# FYVE, RhoGEF and PH domain-containing protein 2 (FGD2), Homo sapiens

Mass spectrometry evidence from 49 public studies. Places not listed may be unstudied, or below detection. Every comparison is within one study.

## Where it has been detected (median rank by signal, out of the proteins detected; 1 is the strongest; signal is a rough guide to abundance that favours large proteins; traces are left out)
tonsil [no. 680 of 5000 (1 study)]
pancreatic stroma [no. 1100 of 5300 (1 study)]
B cells [no. 1200 of 4400 (2 studies, 1000 to 1400)]
exocrine pancreas parenchyma [no. 1500 of 5900 (1 study)]
intermediate monocytes [no. 1300 of 4100 (1 study)]
monocyte-derived dendritic cells [no. 960 of 2100 (1 study)]
iPSC-derived microglia [no. 1800 of 6700 (2 studies)]
naive B cells [no. 1400 of 3300 (2 studies, 1200 to 1700)]
HMy2.C1R cells [no. 2200 of 7700 (1 study)]
JeKo-1 cells [no. 2000 of 5500 (1 study)]
aortic smooth muscle cells [no. 2000 of 5300 (1 study)]
macrophages [no. 1700 of 3600 (2 studies, 1700 to 1800)]
mature monocyte-derived dendritic cells (Homo sapiens with human herpesvirus 2) [no. 1800 of 3800 (1 study)]
monocyte-derived mature dendritic cells (Homo sapiens with Human alphaherpesvirus 1) [no. 1800 of 3900 (1 study)]
monocytes [no. 1700 of 3400 (2 studies, 1500 to 1900)]
T cells [no. 2200 of 5100 (1 study)]
monocyte-derived mature dendritic cells (Homo sapiens with Human alphaherpesvirus 2) [no. 1900 of 3900 (1 study)]
iPSC-derived macrophages [no. 2600 of 7200 (2 studies, 2200 to 3000)]
pleura [no. 2300 of 5500 (1 study)]
mature monocyte-derived dendritic cells (Homo sapiens with human herpesvirus 1) [no. 1900 of 3800 (1 study)]
monocyte-derived macrophages [no. 2500 of 5700 (4 studies, 2200 to 3100)]
monocyte-derived mature dendritic cells [no. 2100 of 3900 (1 study)]
chronic lymphocytic leukemia cells [no. 2100 of 3800 (3 studies, 1700 to 2600)]
mature monocyte-derived dendritic cells [no. 2100 of 3800 (1 study)]
spleen [no. 2200 of 3200 (1 study)]
microglia [no. 3600 of 7200 (1 study)]
peripheral blood mononuclear cells [no. 3500 of 5900 (3 studies, 880 to 4200)]
pelvis bone marrow [no. 3700 of 5500 (1 study)]
OCI-Ly1 cells [no. 4600 of 7900 (1 study)]
lung [no. 5200 of 9800 (2 studies, 4800 to 5700)]
bone marrow plasma cells [no. 4100 of 5900 (1 study)]
head and neck squamous cell carcinoma tumor [no. 5900 of 9200 (1 study)]
Merkel cell carcinoma xenograft tumor (Homo sapiens with Mus musculus) [no. 6500 of 11000 (1 study)]

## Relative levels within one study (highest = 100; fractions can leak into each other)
Kupffer cells 100
CCRF-SB cells 100, COG-LL-356h cells 66, COG-LL-402h cells 55, MN-60 cells 48, down to COG-LL-394h cells 4

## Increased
human acute myeloid leukaemia cells | TGS1 knockdown vs control shRNA | quantified only in TGS1 knockdown (n=3)
human OCI-Ly8 diffuse large B cell lymphoma cells | DOT1L inhibitor vs DMSO | 2.1-fold (n=4)
human SEM B-cell acute lymphoblastic leukemia cells carrying an auxin-inducible degron on CTCF | CTCF degradation by IAA (48 h) vs untreated | 1.9-fold (n=3)
human THP-1 monocytic cells | interferon alpha (10 ng/mL, 16 h) vs untreated | 1.8-fold (n=3)
human THP-1 monocytic cells | 40 nM bis-HTE-dd-cGAMP for 18 h vs untreated | 3.3-fold (n=4)

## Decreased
primary B cells isolated from human peripheral blood and cultured | EBV infection (2 days) vs uninfected | 1.5-fold (n=3)
primary B cells isolated from human peripheral blood and cultured | EBV infection (4 days) vs uninfected | 2-fold (n=3)
primary B cells isolated from human peripheral blood and cultured | EBV infection (7 days) vs uninfected | 2.2-fold (n=3)
primary B cells isolated from human peripheral blood and cultured | EBV infection (14 days) vs uninfected | 2.6-fold (n=3)
primary B cells isolated from human peripheral blood and cultured | EBV infection (28 days) vs uninfected | 2.9-fold (n=3)
primary chronic lymphocytic leukemia B cells from peripheral blood of patients, cultured ex vivo | 96 h after BCR stimulation vs before stimulation | 1.7-fold (n=6)
human iPSC-derived NGN2-induced glutamatergic neurons | differentiation time point 10 vs time point 1 | 4-fold (n=2)

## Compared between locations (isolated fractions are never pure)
Homo sapiens | CD8+ T cells vs B cells | quantified only in B cells (n=4)

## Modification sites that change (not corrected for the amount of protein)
S48 phosphorylation (Q7Z6J4): human BL-2 Burkitt lymphoma cells | 30 min anti-IgM stimulation vs unstimulated, both with DMSO solvent | 1.4-fold higher (n=2)